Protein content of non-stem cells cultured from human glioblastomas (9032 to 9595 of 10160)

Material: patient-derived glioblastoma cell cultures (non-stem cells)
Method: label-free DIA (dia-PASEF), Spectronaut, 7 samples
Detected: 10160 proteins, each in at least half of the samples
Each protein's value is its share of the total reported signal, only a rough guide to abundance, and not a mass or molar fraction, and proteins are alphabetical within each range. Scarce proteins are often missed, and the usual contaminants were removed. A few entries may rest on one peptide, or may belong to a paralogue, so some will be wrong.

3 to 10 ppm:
Gene	Description
ABCA2	ATP-binding cassette sub-family A member 2
ABCC5	ATP-binding cassette sub-family C member 5
ABHD3	Phospholipase ABHD3
ACP6	Lysophosphatidic acid phosphatase type 6
ADAT1	tRNA-specific adenosine deaminase 1
ADGRB3	Adhesion G protein-coupled receptor B3
ADNP2	Activity-dependent neuroprotector homeobox protein 2
AKAP5	A-kinase anchor protein 5
AMMECR1L	AMMECR1-like protein
AMN1	Protein AMN1 homolog
APOL1	Apolipoprotein L1
AREL1	Apoptosis-resistant E3 ubiquitin protein ligase 1
ARID5A	AT-rich interactive domain-containing protein 5A
ASH1L	Histone-lysine N-methyltransferase ASH1L
ATPSCKMT	ATP synthase subunit C lysine N-methyltransferase
AUTS2	Autism susceptibility gene 2 protein
B3GNT9	UDP-GlcNAc:betaGal beta-1,3-N-acetylglucosaminyltransferase 9
BRD1	Bromodomain-containing protein 1
BRF1	Transcription factor IIIB 90 kDa subunit
BRMS1	Breast cancer metastasis-suppressor 1
BRPF1	Peregrin
BTBD7	BTB/POZ domain-containing protein 7
BTG1	Protein BTG1
BUD13	BUD13 homolog
C1orf21	Uncharacterized protein C1orf21
C2	Complement C2
CACNB3	Voltage-dependent L-type calcium channel subunit beta-3
CAMK4	Calcium/calmodulin-dependent protein kinase type IV
CAMKK1	Calcium/calmodulin-dependent protein kinase kinase 1
CAMKMT	Calmodulin-lysine N-methyltransferase
CARD8	Caspase recruitment domain-containing protein 8
CC2D2A	Coiled-coil and C2 domain-containing protein 2A
CCDC71L	Coiled-coil domain-containing protein 71L
CCT6B	T-complex protein 1 subunit zeta-2
CDC20	Cell division cycle protein 20 homolog
CDCA5	Sororin
CDIN1	CDAN1-interacting nuclease 1
CDK8	Cyclin-dependent kinase 8
CENPH	Centromere protein H
CENPS	Centromere protein S
CENPX	Centromere protein X
CEP152	Centrosomal protein of 152 kDa
CEP250	Centrosome-associated protein CEP250
CEP350	Centrosome-associated protein 350
CEP76	Centrosomal protein of 76 kDa
CERS1	Ceramide synthase 1
CHD6	Chromodomain-helicase-DNA-binding protein 6
CHST12	Carbohydrate sulfotransferase 12
CLCN5	H(+)/Cl(-) exchange transporter 5
CLK1	Dual specificity protein kinase CLK1
COL4A4	Collagen alpha-4(IV) chain
COP1	E3 ubiquitin-protein ligase COP1
CTC1	CST complex subunit CTC1
CTNND2	Catenin delta-2
CXCR4	C-X-C chemokine receptor type 4
CYP4F11	Cytochrome P450 4F11
DAPK2	Death-associated protein kinase 2
DCAF12	DDB1- and CUL4-associated factor 12
DCBLD1	Discoidin, CUB and LCCL domain-containing protein 1
DENND1B	DENN domain-containing protein 1B
DET1	DET1 homolog
DGCR2	Integral membrane protein DGCR2/IDD
DISP2	Protein dispatched homolog 2
DNAH14	Dynein axonemal heavy chain 14
DNAH5	Dynein axonemal heavy chain 5
DPH7	Diphthine methyltransferase
DPP6	A-type potassium channel modulatory protein DPP6
DROSHA	Ribonuclease 3
DSE	Dermatan-sulfate epimerase
DYRK2	Dual specificity tyrosine-phosphorylation-regulated kinase 2
EBAG9	Receptor-binding cancer antigen expressed on SiSo cells
EBF1	Transcription factor COE1
EEIG1	Early estrogen-induced gene 1 protein
EFS	Embryonal Fyn-associated substrate
ENDOV	Endonuclease V
ENKD1	Enkurin domain-containing protein 1
ERBB3	Receptor tyrosine-protein kinase erbB-3
ERICH5	Glutamate-rich protein 5
ESS2	Splicing factor ESS-2 homolog
FAM200C	Protein FAM200C
FAM83G	Protein FAM83G
FANCB	Fanconi anemia group B protein
FASTKD1	FAST kinase domain-containing protein 1, mitochondrial
FBP1	Fructose-1,6-bisphosphatase 1
FBRS	Probable fibrosin-1
FBXL16	F-box/LRR-repeat protein 16
FBXL19	F-box/LRR-repeat protein 19
FEM1A	Protein fem-1 homolog A
FGD6	FYVE, RhoGEF and PH domain-containing protein 6
FLVCR2	Choline/ethanolamine transporter FLVCR2
FMO3	Flavin-containing monooxygenase 3
FUT4	Alpha-(1,3)-fucosyltransferase 4
FZD4	Frizzled-4
FZR1	Fizzy-related protein homolog
GALNT16	Polypeptide N-acetylgalactosaminyltransferase 16
GANC	Neutral alpha-glucosidase C
GIMAP2	GTPase IMAP family member 2
GLI3	Transcriptional activator GLI3
GPR155	Lysosomal cholesterol signaling protein
GPR158	Metabotropic glycine receptor
GPRASP1	G-protein coupled receptor-associated sorting protein 1
GRIA2	Glutamate receptor 2
GRIP1	Glutamate receptor-interacting protein 1
GTSE1	G2 and S phase-expressed protein 1
GUCY1A1	Guanylate cyclase soluble subunit alpha-1
HAPSTR1	HUWE1-associated protein modifying stress responses 1
HEXD	Hexosaminidase D
HEXIM2	Protein HEXIM2
HIC1	Hypermethylated in cancer 1 protein
HIVEP1	Zinc finger protein 40
HMGN4	High mobility group nucleosome-binding domain-containing protein 4
HROB	Homologous recombination OB-fold protein
IFNAR2	Interferon alpha/beta receptor 2
IGDCC4	Immunoglobulin superfamily DCC subclass member 4
JCAD	Junctional cadherin 5-associated protein
JMJD1C	Probable JmjC domain-containing histone demethylation protein 2C
JPH1	Junctophilin-1
KANSL3	KAT8 regulatory NSL complex subunit 3
KAT14	Cysteine-rich protein 2-binding protein
KBTBD7	Kelch repeat and BTB domain-containing protein 7
KIF7	Kinesin-like protein KIF7
KLF12	Krueppel-like factor 12
KLHDC10	Kelch domain-containing protein 10
KLHL29	Kelch-like protein 29
KLHL6	Kelch-like protein 6
LAGE3	EKC/KEOPS complex subunit LAGE3
LDLRAD3	Low-density lipoprotein receptor class A domain-containing protein 3
LHFPL3	LHFPL tetraspan subfamily member 3 protein
LIPT1	Lipoyl amidotransferase LIPT1, mitochondrial
LTBR	Tumor necrosis factor receptor superfamily member 3
MACROH2A1	Core histone macro-H2A.1
MAP3K3	Mitogen-activated protein kinase kinase kinase 3
MAPK12	Mitogen-activated protein kinase 12
MASP1	Mannan-binding lectin serine protease 1
MED13L	Mediator of RNA polymerase II transcription subunit 13-like
MEGF9	Multiple epidermal growth factor-like domains protein 9
MIB2	E3 ubiquitin-protein ligase MIB2
MID2	Probable E3 ubiquitin-protein ligase MID2
MIEF2	Mitochondrial dynamics protein MID49
MIER2	Mesoderm induction early response protein 2
MINDY4	Probable ubiquitin carboxyl-terminal hydrolase MINDY-4
MLXIP	MLX-interacting protein
MNT	Max-binding protein MNT
MOB3B	MOB kinase activator 3B
MREG	Melanoregulin
MRPL33	Large ribosomal subunit protein bL33m
MSANTD4	Myb/SANT-like DNA-binding domain-containing protein 4
MUS81	Structure-specific endonuclease subunit MUS81
MYO3B	Myosin-IIIb
MYO5B	Unconventional myosin-Vb
MYSM1	Deubiquitinase MYSM1
NFIL3	Nuclear factor interleukin-3-regulated protein
NOL10	Nucleolar protein 10
NOS1AP	Carboxyl-terminal PDZ ligand of neuronal nitric oxide synthase protein
NR4A2	Nuclear receptor subfamily 4 group A member 2
NR4A3	Nuclear receptor subfamily 4 group A member 3
NSD2	Histone-lysine N-methyltransferase NSD2
NTHL1	Endonuclease III-like protein 1
OIT3	Oncoprotein-induced transcript 3 protein
ORC6	Origin recognition complex subunit 6
OTUB2	Ubiquitin thioesterase OTUB2
PADI4	Protein-arginine deiminase type-4
PALD1	Paladin
PAN3	PAN2-PAN3 deadenylation complex subunit PAN3
PCDHB5	Protocadherin beta-5
PCDHB7	Protocadherin beta-7
PCDHGA3	Protocadherin gamma-A3
PCLAF	PCNA-associated factor
PCNX1	Pecanex-like protein 1
PDZD4	PDZ domain-containing protein 4
PHETA1	Sesquipedalian-1
PHF12	PHD finger protein 12
PHF21A	PHD finger protein 21A
PIGL	N-acetylglucosaminyl-phosphatidylinositol de-N-acetylase
PLCL1	Inactive phospholipase C-like protein 1
PLEKHG4	Puratrophin-1
POP5	Ribonuclease P/MRP protein subunit POP5
PPP1R3A	Protein phosphatase 1 regulatory subunit 3A
PTGS2	Prostaglandin G/H synthase 2
PUS3	tRNA pseudouridine(38/39) synthase
RAB11FIP1	Rab11 family-interacting protein 1
RAD51	DNA repair protein RAD51 homolog 1
RAVER2	Ribonucleoprotein PTB-binding 2
RBL2	Retinoblastoma-like protein 2
RBM23	Probable RNA-binding protein 23
RERG	Ras-related and estrogen-regulated growth inhibitor
RFLNA	Refilin-A
RFX7	DNA-binding protein RFX7
RNF115	E3 ubiquitin-protein ligase RNF115
RNF145	RING finger protein 145
RNPC3	RNA-binding region-containing protein 3
RTP4	Receptor-transporting protein 4
RTTN	Rotatin
RXRG	Retinoic acid receptor RXR-gamma
SALL2	Sal-like protein 2
SATB2	DNA-binding protein SATB2
SDC3	Syndecan-3
SEC16B	Protein transport protein Sec16B
SFRP1	Secreted frizzled-related protein 1
SHROOM1	Protein Shroom1
SIVA1	Apoptosis regulatory protein Siva
SLC20A1	Sodium-dependent phosphate transporter 1
SLC39A8	Metal cation symporter ZIP8
SMIM19	Small integral membrane protein 19
SMOC2	SPARC-related modular calcium-binding protein 2
SMPD2	Sphingomyelin phosphodiesterase 2
SNRK	SNF-related serine/threonine-protein kinase
SPARCL1	SPARC-like protein 1
SPRY1	Protein sprouty homolog 1
SREK1IP1	Protein SREK1IP1
SRSF8	Serine/arginine-rich splicing factor 8
SS18L2	SS18-like protein 2
STIL	SCL-interrupting locus protein
STYX	Serine/threonine/tyrosine-interacting protein
TADA2A	Transcriptional adapter 2-alpha
TANC2	Protein TANC2
TBL1Y	F-box-like/WD repeat-containing protein TBL1Y
TCEA3	Transcription elongation factor A protein 3
TDRD15	Tudor domain-containing protein 15
TFDP1	Transcription factor Dp-1
TFDP2	Transcription factor Dp-2
TFPT	TCF3 fusion partner
THAP11	THAP domain-containing protein 11
THAP4	Peroxynitrite isomerase THAP4
TMEM39A	Transmembrane protein 39A
TRAF3IP2	E3 ubiquitin ligase TRAF3IP2
TRAK1	Trafficking kinesin-binding protein 1
TRAK2	Trafficking kinesin-binding protein 2
TRERF1	Transcriptional-regulating factor 1
TRIM31	E3 ubiquitin-protein ligase TRIM31
TRIM37	E3 ubiquitin-protein ligase TRIM37
TRMT61B	tRNA (adenine(58)-N(1))-methyltransferase, mitochondrial
TRNAU1AP	tRNA selenocysteine 1-associated protein 1
TRPS1	Zinc finger transcription factor Trps1
TSHZ1	Teashirt homolog 1
TSTD1	Thiosulfate:glutathione sulfurtransferase
TTC41P	Putative tetratricopeptide repeat protein 41
TUB	Tubby protein homolog
UBASH3A	Ubiquitin-associated and SH3 domain-containing protein A
UIMC1	BRCA1-A complex subunit RAP80
UNC5B	Netrin receptor UNC5B
UQCC6	Ubiquinol-cytochrome c reductase complex assembly factor 6
USB1	U6 snRNA phosphodiesterase 1
USP12	Ubiquitin carboxyl-terminal hydrolase 12
USP22	Ubiquitin carboxyl-terminal hydrolase 22
UTP25	U3 small nucleolar RNA-associated protein 25 homolog
UVSSA	UV-stimulated scaffold protein A
VMAC	Vimentin-type intermediate filament-associated coiled-coil protein
VSIR	V-type immunoglobulin domain-containing suppressor of T-cell activation
VWF	von Willebrand factor
WDR74	WD repeat-containing protein 74
WDR89	WD repeat-containing protein 89
WHAMM	WASP homolog-associated protein with actin, membranes and microtubules
WNK3	Serine/threonine-protein kinase WNK3
YOD1	Ubiquitin thioesterase OTU1
ZBED6	Zinc finger BED domain-containing protein 6
ZBTB3	Zinc finger and BTB domain-containing protein 3
ZBTB47	Zinc finger and BTB domain-containing protein 47
ZBTB7B	Zinc finger and BTB domain-containing protein 7B
ZCCHC2	Zinc finger CCHC domain-containing protein 2
ZDHHC8	Palmitoyltransferase ZDHHC8
ZFP37	Zinc finger protein 37 homolog
ZFP82	Zinc finger protein 82 homolog
ZMAT3	Zinc finger matrin-type protein 3
ZMYND11	Zinc finger MYND domain-containing protein 11
ZNF22	Zinc finger protein 22
ZNF250	Zinc finger protein 250
ZNF384	Zinc finger protein 384
ZNF444	Zinc finger protein 444
ZNF451	E3 SUMO-protein ligase ZNF451
ZNF555	Zinc finger protein 555
ZNF576	Zinc finger protein 576
ZNF580	Zinc finger protein 580
ZNF584	Zinc finger protein 584
ZNF618	Zinc finger protein 618
ZNF652	Zinc finger protein 652
ZNF654	Zinc finger protein 654
ZNF668	Zinc finger protein 668
ZNF746	Zinc finger protein 746
ZNRF1	E3 ubiquitin-protein ligase ZNRF1
ZSCAN21	Zinc finger and SCAN domain-containing protein 21
ZZZ3	ZZ-type zinc finger-containing protein 3

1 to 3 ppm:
Gene	Protein name
ABCA6	ATP-binding cassette sub-family A member 6
ABHD17C	Alpha/beta hydrolase domain-containing protein 17C
ACHE	Acetylcholinesterase
ADAM19	Disintegrin and metalloproteinase domain-containing protein 19
ADAM22	Disintegrin and metalloproteinase domain-containing protein 22
ADAMTS4	A disintegrin and metalloproteinase with thrombospondin motifs 4
ADAMTSL1	ADAMTS-like protein 1
AHI1	Jouberin
ALDH1L1	Cytosolic 10-formyltetrahydrofolate dehydrogenase
ALMS1	Centrosome-associated protein ALMS1
ANGEL1	Protein angel homolog 1
ANKRD1	Ankyrin repeat domain-containing protein 1
ANKRD26	Ankyrin repeat domain-containing protein 26
APBA3	Amyloid-beta A4 precursor protein-binding family A member 3
APBB1IP	Amyloid beta A4 precursor protein-binding family B member 1-interacting protein
AXIN1	Axin-1
B3GNTL1	Queuosine-tRNA galactosyltransferase
BAZ2A	Bromodomain adjacent to zinc finger domain protein 2A
BBIP1	BBSome-interacting protein 1
BBS4	BBSome complex member BBS4
BEND3	BEN domain-containing protein 3
BMP10	Bone morphogenetic protein 10
BRCA1	Breast cancer type 1 susceptibility protein
BRSK1	Serine/threonine-protein kinase BRSK1
BTBD3	BTB/POZ domain-containing protein 3
BTBD8	BTB/POZ domain-containing protein 8
C1orf226	Uncharacterized protein C1orf226
CABLES2	CDK5 and ABL1 enzyme substrate 2
CACNB2	Voltage-dependent L-type calcium channel subunit beta-2
CAPN15	Calpain-15
CCDC15	Coiled-coil domain-containing protein 15
CCHCR1	Coiled-coil alpha-helical rod protein 1
CDCA3	Cell division cycle-associated protein 3
CDKN2D	Cyclin-dependent kinase 4 inhibitor D
CECR2	Chromatin remodeling regulator CECR2
CELSR2	Cadherin EGF LAG seven-pass G-type receptor 2
CELSR3	Cadherin EGF LAG seven-pass G-type receptor 3
CERK	Ceramide kinase
CGRRF1	Cell growth regulator with RING finger domain protein 1
CILP	Cartilage intermediate layer protein 1
CIR1	Corepressor interacting with RBPJ 1
CIT	Citron Rho-interacting kinase
CITED2	Cbp/p300-interacting transactivator 2
CLIP4	CAP-Gly domain-containing linker protein 4
CLSPN	Claspin
CNMD	Leukocyte cell-derived chemotaxin 1
CNOT6	CCR4-NOT transcription complex subunit 6
COA5	Cytochrome c oxidase assembly factor 5
CREM	cAMP-responsive element modulator
CRTC3	CREB-regulated transcription coactivator 3
CSPP1	Centrosome and spindle pole-associated protein 1
CYP2J2	Cytochrome P450 2J2
DFFB	DNA fragmentation factor subunit beta
DHRS13	Dehydrogenase/reductase SDR family member 13
DIRAS1	GTP-binding protein Di-Ras1
DISP1	Protein dispatched homolog 1
DIXDC1	Dixin
DTNB	Dystrobrevin beta
DUSP7	Dual specificity protein phosphatase 7
ECSCR	Endothelial cell-specific chemotaxis regulator
EIF2AK1	Eukaryotic translation initiation factor 2-alpha kinase 1
ERN1	Serine/threonine-protein kinase/endoribonuclease IRE1
FADD	FAS-associated death domain protein
FAM110B	Protein FAM110B
FANCA	Fanconi anemia group A protein
FBLN7	Fibulin-7
FIGNL1	Fidgetin-like protein 1
FLYWCH1	FLYWCH-type zinc finger-containing protein 1
FOXP4	Forkhead box protein P4
GAS7	Growth arrest-specific protein 7
GATA6	Transcription factor GATA-6
GDPD3	Lysophospholipase D GDPD3
GEN1	Flap endonuclease GEN homolog 1
GLI2	Zinc finger protein GLI2
GMCL2	Germ cell-less protein-like 2
GPC2	Glypican-2
GRIA1	Glutamate receptor 1
GRID1	Glutamate receptor ionotropic, delta-1
GTF3A	Transcription factor IIIA
GTF3C6	General transcription factor 3C polypeptide 6
GZF1	GDNF-inducible zinc finger protein 1
HELQ	Helicase POLQ-like
HMGXB4	HMG domain-containing protein 4
IDNK	Probable gluconokinase
IFFO2	Intermediate filament family orphan 2
IFTAP	Intraflagellar transport-associated protein
IL1B	Interleukin-1 beta
ING1	Inhibitor of growth protein 1
INTU	Protein inturned
IRF1	Interferon regulatory factor 1
IRF2	Interferon regulatory factor 2
IRF7	Interferon regulatory factor 7
KANK4	KN motif and ankyrin repeat domain-containing protein 4
KAT5	Histone acetyltransferase KAT5
KATNBL1	KATNB1-like protein 1
KBTBD11	Kelch repeat and BTB domain-containing protein 11
KIAA1143	Uncharacterized protein KIAA1143
KIAA1671	Uncharacterized protein KIAA1671
KIF1A	Kinesin-like protein KIF1A
KIRREL3	Kin of IRRE-like protein 3
KLF3	Krueppel-like factor 3
KMT2B	Histone-lysine N-methyltransferase 2B
LNX2	Ligand of Numb protein X 2
LRFN3	Leucine-rich repeat and fibronectin type-III domain-containing protein 3
LRRK2	Leucine-rich repeat serine/threonine-protein kinase 2
LRRN1	Leucine-rich repeat neuronal protein 1
LYST	Lysosomal-trafficking regulator
MAP3K1	Mitogen-activated protein kinase kinase kinase 1
MARCHF7	E3 ubiquitin-protein ligase MARCHF7
MAST1	Microtubule-associated serine/threonine-protein kinase 1
MAT1A	S-adenosylmethionine synthase isoform type-1
MBD4	Methyl-CpG-binding domain protein 4
MCRIP2	MAPK regulated corepressor interacting protein 2
MED11	Mediator of RNA polymerase II transcription subunit 11
MED6	Mediator of RNA polymerase II transcription subunit 6
MEIS1	Homeobox protein Meis1
METTL18	Histidine protein methyltransferase 1 homolog
MFAP4	Microfibril-associated glycoprotein 4
MFSD9	Major facilitator superfamily domain-containing protein 9
MIER3	Mesoderm induction early response protein 3
MOSPD3	Motile sperm domain-containing protein 3
MPLKIP	M-phase-specific PLK1-interacting protein
MPND	MPN domain-containing protein
MRNIP	MRN complex-interacting protein
MSL3	MSL complex subunit 3
MSTN	Growth/differentiation factor 8
MTFR2	Mitochondrial fission regulator 2
MTMR4	Phosphatidylinositol-3,5-bisphosphate 3-phosphatase MTMR4
MYO7A	Unconventional myosin-VIIa
N4BP2L2	NEDD4-binding protein 2-like 2
NBPF26	NBPF family member NBPF26
NCAM2	Neural cell adhesion molecule 2
NECTIN1	Nectin-1
NEIL1	Endonuclease 8-like 1
NEK8	Serine/threonine-protein kinase Nek8
NFATC3	Nuclear factor of activated T-cells, cytoplasmic 3
NIN	Ninein
NINJ2	Ninjurin-2
NIPAL3	NIPA-like protein 3
NLRC5	Protein NLRC5
NR2C1	Nuclear receptor subfamily 2 group C member 1
NUSAP1	Nucleolar and spindle-associated protein 1
OGFRL1	Opioid growth factor receptor-like protein 1
ORAI2	Protein orai-2
ORC1	Origin recognition complex subunit 1
OSBPL7	Oxysterol-binding protein-related protein 7
OTUD3	OTU domain-containing protein 3
PABPC5	Polyadenylate-binding protein 5
PBX3	Pre-B-cell leukemia transcription factor 3
PCDHA6	Protocadherin alpha-6
PCGF1	Polycomb group RING finger protein 1
PCGF5	Polycomb group RING finger protein 5
PDE4C	3',5'-cyclic-AMP phosphodiesterase 4C
PDP2	[Pyruvate dehydrogenase [acetyl-transferring]]-phosphatase 2, mitochondrial
PDSS1	All trans-polyprenyl-diphosphate synthase PDSS1
PELI2	E3 ubiquitin-protein ligase pellino homolog 2
PEX7	Peroxisomal targeting signal 2 receptor
PHF20	PHD finger protein 20
PHYHIPL	Phytanoyl-CoA hydroxylase-interacting protein-like
PLA2G6	85/88 kDa calcium-independent phospholipase A2
PLCB2	1-phosphatidylinositol 4,5-bisphosphate phosphodiesterase beta-2
PLEKHO1	Pleckstrin homology domain-containing family O member 1
PLXNA2	Plexin-A2
PMS2P11	Putative postmeiotic segregation increased 2-like protein 11
POC5	Centrosomal protein POC5
POLE2	DNA polymerase epsilon subunit 2
POLL	DNA polymerase lambda
POLR1H	DNA-directed RNA polymerase I subunit RPA12
POPDC1	Popeye domain-containing protein 1
POU3F2	POU domain, class 3, transcription factor 2
PPP1R3E	Protein phosphatase 1 regulatory subunit 3E
PRELID3B	PRELI domain containing protein 3B
PRICKLE2	Prickle-like protein 2
PRKG2	cGMP-dependent protein kinase 2
PROX1	Prospero homeobox protein 1
PRR11	Proline-rich protein 11
PRR5	Proline-rich protein 5
PTGS1	Prostaglandin G/H synthase 1
R3HCC1L	Coiled-coil domain-containing protein R3HCC1L
RAB38	Ras-related protein Rab-38
RALGDS	Ral guanine nucleotide dissociation stimulator
RARA	Retinoic acid receptor alpha
RARRES2	Retinoic acid receptor responder protein 2
RECQL5	ATP-dependent DNA helicase Q5
RESF1	Retroelement silencing factor 1
RFX3	Transcription factor RFX3
RFXAP	Regulatory factor X-associated protein
RIT1	GTP-binding protein Rit1
RNASE4	Ribonuclease 4
RNF19A	E3 ubiquitin-protein ligase RNF19A
RPS4Y2	Small ribosomal subunit protein eS4, Y isoform 2
RREB1	Ras-responsive element-binding protein 1
RSF1	Remodeling and spacing factor 1
S100PBP	S100P-binding protein
SAP130	Histone deacetylase complex subunit SAP130
SASH3	SAM and SH3 domain-containing protein 3
SAYSD1	SAYSvFN domain-containing protein 1
SCN2A	Sodium channel protein type 2 subunit alpha
SDHAF4	Succinate dehydrogenase assembly factor 4, mitochondrial
SENP7	Sentrin-specific protease 7
SERGEF	Secretion-regulating guanine nucleotide exchange factor
SETD2	Histone-lysine N-methyltransferase SETD2
SGSM2	Small G protein signaling modulator 2
SH2B3	SH2B adapter protein 3
SH3BGRL2	SH3 domain-binding glutamic acid-rich-like protein 2
SHC4	SHC-transforming protein 4
SIAH1	E3 ubiquitin-protein ligase SIAH1
SLC29A2	Equilibrative nucleoside transporter 2
SLC35F1	Solute carrier family 35 member F1
SLC43A1	Large neutral amino acids transporter small subunit 3
SLF2	SMC5-SMC6 complex localization factor protein 2
SLX4	Structure-specific endonuclease subunit SLX4
SMOC1	SPARC-related modular calcium-binding protein 1
SNAP25	Synaptosomal-associated protein 25
SNCA	Alpha-synuclein
SNRNP35	U11/U12 small nuclear ribonucleoprotein 35 kDa protein
SPINT2	Kunitz-type protease inhibitor 2
SS18L1	Calcium-responsive transactivator
SSH2	Protein phosphatase Slingshot homolog 2
STEAP1	STEAP1 protein
STK32B	Serine/threonine-protein kinase 32B
STOX2	Storkhead-box protein 2
SURF2	Surfeit locus protein 2
TBC1D14	TBC1 domain family member 14
TBC1D16	TBC1 domain family member 16
TBC1D19	TBC1 domain family member 19
TCAIM	T-cell activation inhibitor, mitochondrial
TCF7L2	Transcription factor 7-like 2
TCP11L2	T-complex protein 11-like protein 2
TEKTL1	Tektin-like protein 1
TEN1	CST complex subunit TEN1
TENT2	Poly(A) RNA polymerase GLD2
TFEB	Transcription factor EB
THAP9	DNA transposase THAP9
THBS4	Thrombospondin-4
TICAM1	TIR domain-containing adapter molecule 1
TIPIN	TIMELESS-interacting protein
TLR4	Toll-like receptor 4
TMEM106A	Transmembrane protein 106A
TMEM158	Transmembrane protein 158
TMEM26	Transmembrane protein 26
TMTC2	Protein O-mannosyl-transferase TMTC2
TNFAIP8L1	Tumor necrosis factor alpha-induced protein 8-like protein 1
TNFRSF14	Tumor necrosis factor receptor superfamily member 14
TNKS	Poly [ADP-ribose] polymerase tankyrase-1
TOP3A	DNA topoisomerase 3-alpha
TRIM44	Tripartite motif-containing protein 44
TRPC4	Short transient receptor potential channel 4
TSPAN33	Tetraspanin-33
TTC6	Tetratricopeptide repeat protein 6
TUBGCP5	Gamma-tubulin complex component 5
VWA1	von Willebrand factor A domain-containing protein 1
WBP1L	WW domain binding protein 1-like
WDR25	WD repeat-containing protein 25
WDR83	WD repeat domain-containing protein 83
YDJC	Carbohydrate deacetylase
ZBED3	Zinc finger BED domain-containing protein 3
ZBTB33	Transcriptional regulator Kaiso
ZFHX3	Zinc finger homeobox protein 3
ZFY	Zinc finger Y-chromosomal protein
ZNF185	Zinc finger protein 185
ZNF219	Zinc finger protein 219
ZNF273	Zinc finger protein 273
ZNF3	Zinc finger protein 3
ZNF354A	Zinc finger protein 354A
ZNF397	Zinc finger protein 397
ZNF407	Zinc finger protein 407
ZNF414	Zinc finger protein 414
ZNF48	Zinc finger protein 48
ZNF521	Zinc finger protein 521
ZNF532	Zinc finger protein 532
ZNF536	Zinc finger protein 536
ZNF624	Zinc finger protein 624
ZNF655	Zinc finger protein 655
ZNF8	Zinc finger protein 8
ZNF827	Zinc finger protein 827
ZNF865	Zinc finger protein 865
ZNHIT1	Zinc finger HIT domain-containing protein 1
ZRSR2	U2 small nuclear ribonucleoprotein auxiliary factor 35 kDa subunit-related protein 2
ZSCAN26	Zinc finger and SCAN domain-containing protein 26
ZSCAN5A	Zinc finger and SCAN domain-containing protein 5A
ZWINT	Outer kinetochore KNL1 complex subunit ZWINT